## Proteome of blood neutrophils from healthy women [1-272 of 1633]

Neutrophils were isolated from fresh peripheral blood of healthy adult women, who served as age-matched controls in a study of triple-negative breast cancer. Equal numbers of cells were lysed and their proteins measured by label-free mass spectrometry. Neutrophils are short-lived phagocytes packed with several classes of granules that hold antimicrobial enzymes and peptides.

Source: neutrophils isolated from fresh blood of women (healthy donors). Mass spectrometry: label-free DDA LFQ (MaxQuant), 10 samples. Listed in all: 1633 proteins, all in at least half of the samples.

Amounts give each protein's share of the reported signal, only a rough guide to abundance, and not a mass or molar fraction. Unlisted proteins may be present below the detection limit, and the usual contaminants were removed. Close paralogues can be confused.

gene	protein_id	amount (ppm)
DEFA3/DEFA1	P59666	66000
H2AC14/H2AC12/H2AJ/…	Q99878	57000
ACTG1	P63261	38000
S100A9	P06702	32000
H2BC13/H2BC14/H2BC15/…	Q99880	31000
CTSG	P08311	27000
LTF	P02788	26000
S100A8	P05109	22000
H4C1	P62805	20000
ELANE	P08246	19000
H3-4/H3C15/H3C1/…	Q16695	15000
PFN1	P07737	12000
MPO	P05164	12000
CORO1A	P31146	11000
H1-2	P16403	11000
GAPDH	P04406	11000
LYZ	P61626	9900
AZU1	P20160	8900
CAMP	P49913	8600
RNASE3	P12724	8400
PRTN3	P24158	7800
ANXA1	P04083	6900
SERPINB1	P30740	6600
GSN	P06396	6200
PADI4	Q9UM07	6200
YWHAE	P62258	5900
ENO1	P06733	5900
LCN2	P80188	5700
ARHGDIB	P52566	5500
CFL1	P23528	5200
MYH9	P35579	4600
HMGB2	P26583	4500
TKT	P29401	4400
RAC2	P15153	4300
CAP1	Q01518	4200
PRG2	P13727	3900
S100A12	P80511	3900
LCP1	P13796	3900
HP	P00738	3900
ACTN1	P12814	3900
MMP9	P14780	3800
TPM3	P06753	3700
BPI	P17213	3600
MNDA	P41218	3500
PGD	P52209	3400
PGK1	P00558	3400
RNASE2	P10153	3100
HSPA1A/HSPA1B	P0DMV8	3100
GPI	P06744	3000
PKM	P14618	3000
TALDO1	P37837	3000
H1-5	P16401	2900
ALDOA	P04075	2900
EPX	P11678	2800
HNRNPA2B1	P22626	2800
YWHAB	P31946	2800
SH3BGRL3	Q9H299	2700
TXN	P10599	2500
GCA	P28676	2500
ANXA3	P12429	2400
LDHA	P00338	2300
ACTN4	O43707	2300
PGAM1	P18669	2300
CALR	P27797	2200
TPI1	P60174	2200
MSN	P26038	2100
ACTR3	P61158	2100
YWHAZ	P63104	2000
VIM	P08670	2000
RAP1B/RAP1BL	P61224	1900
APOA1	P02647	1900
PPIA	P62937	1900
CDA	P32320	1800
HMGB1/HMGB1P1	P09429	1800
FLNA	P21333	1800
CLC	Q05315	1800
RPS27A/UBA52/UBB/…	P62979	1800
ARPC1B	O15143	1700
WDR1	O75083	1700
CYRIB	Q9NUQ9	1700
CAPG	P40121	1600
PTPRC	P08575	1600
G6PD	P11413	1600
H1-0	P07305	1500
ITGAM	P11215	1500
ITGB2	P05107	1400
CAT	P04040	1400
HSPA8	P11142	1400
STOM	P27105	1400
RHOA	P61586	1400
MYL6	P60660	1400
HK3	P52790	1300
RHOG	P84095	1300
P4HB	P07237	1300
ANXA6	P08133	1300
PRG3	Q9Y2Y8	1300
HMGN2	P05204	1300
RTN3	O95197	1300
ARPC4	P59998	1300
PGLYRP1	O75594	1300
COTL1	Q14019	1300
ACTR2	P61160	1300
RETN	Q9HD89	1200
CAPZB	P47756	1200
ARPC5	O15511	1200
ALOX5AP	P20292	1200
GMFG	O60234	1200
FCN1	O00602	1200
EEF1A1P5/EEF1A1	Q5VTE0	1200
MYL12A/MYL12B/MYL9	P19105	1200
CYBB	P04839	1100
GNAI2	P04899	1100
CDC42	P60953	1100
GRN	P28799	1100
ARPC2	O15144	1100
HSP90AA1	P07900	1100
ANXA5	P08758	1100
CEACAM6	P40199	1100
RAB6A	P20340	1100
LTA4H	P09960	1100
B2M	P61769	1100
S100P	P25815	1100
S100A4	P26447	1000
CD63	P08962	1000
LMNB1	P20700	1000
CHI3L1	P36222	990
VCL	P18206	990
SERPINA1	P01009	970
APMAP	Q9HDC9	950
TPP2	P29144	950
ARPC3	O15145	950
ARHGDIA	P52565	930
HNRNPK	P61978	930
NCF1B/NCF1/NCF1C	A6NI72	910
PRDX5	P30044	910
FKBP1A	P62942	910
PPIB	P23284	880
CLIC1	O00299	870
CANX	P27824	870
BIN2	Q9UBW5	840
HLA-A/HLA-H	P04439	820
RAB1A	P62820	810
CEACAM8	P31997	810
OLFM4	Q6UX06	800
GNB1	P62873	780
PLBD1	Q6P4A8	780
H2AZ2/H2AZ1	Q71UI9	770
H1-10	Q92522	760
RAB10	P61026	740
SLC2A3/SLC2A14	P11169	740
MMP8	P22894	740
CAPZA1	P52907	710
PYGL	P06737	690
LAMP2	P13473	660
GYG1	P46976	650
BST1	Q10588	650
LDHB	P07195	650
CALM3/CALM2/CALM1	P0DP25	650
ARG1	P05089	640
EFHD2	Q96C19	640
PNP	P00491	640
TLN1	Q9Y490	620
HSP90B1	P14625	590
RAB27A	P51159	580
PPP1CA/PPP1CC	P62136	580
EIF5A/EIF5AL1	P63241	570
HNRNPC/HNRNPCL4/HNRNPCL1/…	P07910	570
HSPA5	P11021	570
NME1	P15531	560
SH3BGRL	O75368	550
ANXA11	P50995	550
LASP1	Q14847	550
FERMT3	Q86UX7	550
NAMPT	P43490	540
MACROH2A1	O75367	530
ICAM3	P32942	530
NCF2	P19878	520
FCGR3A	P08637	520
HSD17B11	Q8NBQ5	510
ARF5	P84085	510
HSP90AB1	P08238	510
S100A11	P31949	500
IQGAP1	P46940	500
TMSB4X	P62328	500
CSTB	P04080	500
RAB11A/RAB11B	P62491	500
ARF1/ARF3	P84077	500
TUBA1C/TUBA1B/TUBA1A/…	Q9BQE3	490
CD177	Q8N6Q3	490
NPC2	P61916	490
IGHG1	P0DOX5	490
GSTO1	P78417	480
VASP	P50552	480
CYBA	P13498	470
ADSS2	P30520	470
RTN4	Q9NQC3	470
HNRNPD	Q14103	470
IGLC3/IGLC2/IGLC6	P0DOY3	470
AIF1	P55008	460
BCAP31	P51572	460
PGM1	P36871	460
PDIA3	P30101	460
RAB7A	P51149	460
RAB1B/RAB1C	Q9H0U4	450
SERPINB10	P48595	450
ANXA4	P09525	450
SOD2	P04179	440
HP1BP3	Q5SSJ5	440
GDI2	P50395	440
TUBB4B/TUBB4A/TUBB8	P68371	440
YWHAG	P61981	440
UBA1	P22314	440
RAB8B	Q92930	440
OSTF1	Q92882	430
LSP1	P33241	430
TSPO	P30536	430
ATP5F1A	P25705	430
SUMO2/SUMO4/SUMO3	P61956	430
TES	Q9UGI8	430
PTMA	P06454	420
MDH1	P40925	420
ARRB2	P32121	420
CPNE3	O75131	420
ANP32A	P39687	420
TBCA	O75347	400
PDXK	O00764	400
DNAJC5	Q9H3Z4	400
RAB5C	P51148	400
YWHAH	Q04917	400
PSME1	Q06323	390
PRCP	P42785	390
HNRNPA1/HNRNPA1L2	P09651	390
UGP2	Q16851	390
HDGF	P51858	380
ALOX15	P16050	380
GRB2	P62993	380
PARK7	Q99497	380
RAN	P62826	380
RP2	O75695	380
GSR	P00390	380
GLIPR2	Q9H4G4	370
HCLS1	P14317	370
TPT1	P13693	370
CORO1C	Q9ULV4	370
PTBP1	P26599	370
EEF1G	P26641	370
FEN1	P39748	360
CRISP3	P54108	360
RAB3D	O95716	360
PRDX6	P30041	360
IGHG3	P01860	360
CLTC	Q00610	350
NCF4	Q15080	350
CAPN1	P07384	350
ALOX5	P09917	350
EHD1	Q9H4M9	350
HNRNPM	P52272	340
STMN1	P16949	340
SPTAN1	Q13813	330
GSTP1	P09211	330
IMPDH2	P12268	330
SNX3	O60493	330
PTX3	P26022	330
PTPN11	Q06124	330
RNH1	P13489	330
MYL1/MYL3	P05976	320
FLOT1	O75955	320
TF	P02787	320
IGKC	P0DOX7	320
SIGLEC5	O15389	320
DHRS7	Q9Y394	320
HNRNPA3	P51991	310

The most abundant proteins are the azurophil granule contents (defensins, cathepsin G, elastase, myeloperoxidase, azurocidin, proteinase 3), specific granule proteins such as lactotransferrin, cathelicidin and NGAL, and the cytosolic calprotectin pair S100A8/S100A9, alongside histones and actin. Eosinophil granule proteins (eosinophil cationic protein, bone marrow proteoglycan) point to a small eosinophil admixture, which is common in granulocyte isolations. Haptoglobin may come partly from residual plasma, although neutrophils also store it in specific granules.